**Bos taurus Dolichyl-diphosphooligosaccharide--protein glycosyltransferase subunit 1 (RPN1)**

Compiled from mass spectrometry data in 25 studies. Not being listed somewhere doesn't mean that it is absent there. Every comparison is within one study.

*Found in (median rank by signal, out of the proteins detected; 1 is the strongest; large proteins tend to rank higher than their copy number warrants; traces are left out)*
granulosa cells	#60 of 4100 (1 study)
embryo	#61 of 1700 (1 study)
anterior pituitary	#110 of 3800 (1 study)
8-12 cell embryo	#71 of 1600 (1 study)
testis	#120 of 4400 (1 study)
cumulus cells	#86 of 2100 (1 study)
4-6 cell embryo	#82 of 1600 (1 study)
MDBK cells (Bos taurus with Caprine alphaherpesvirus 1)	#160 of 3100 (1 study)
blastocyst	#130 of 2200 (2 studies, 97 to 170)
MDBK cells	#180 of 3100 (1 study)
arcuate nucleus	#220 of 4300 (1 study)
corpus luteum	#150 of 1700 (1 study)
rumen epithelium	#200 of 3000 (1 study)
kidney	#350 of 5200 (1 study)
myoblasts	#360 of 4800 (1 study)
oocytes	#140 of 700 (2 studies, 130 to 150)
endometrial epithelial cells	#230 of 1700 (1 study)
milk somatic cells	#330 of 1500 (1 study)
submandibular gland	#2000 of 3100 (1 study)

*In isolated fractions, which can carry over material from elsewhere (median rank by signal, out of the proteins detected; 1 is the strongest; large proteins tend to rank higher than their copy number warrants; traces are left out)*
liver, membranes	#110 of 1000 (1 study)
rod outer segments, membranes	#250 of 2900 (1 study)
uterine fluid, extracellular vesicles	#340 of 1600 (2 studies, 280 to 390)
endometrium, decellularized extracellular matrix	#450 of 1900 (1 study)
oviduct, decellularized extracellular matrix	#560 of 2500 (1 study)
heart, mitochondria	#730 of 3500 (1 study)

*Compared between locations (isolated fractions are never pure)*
outer cortex region 1 vs outer cortex region 2 [insoluble fraction of lens cortex fiber cells from bovine lenses]: 3.2x higher (n=4)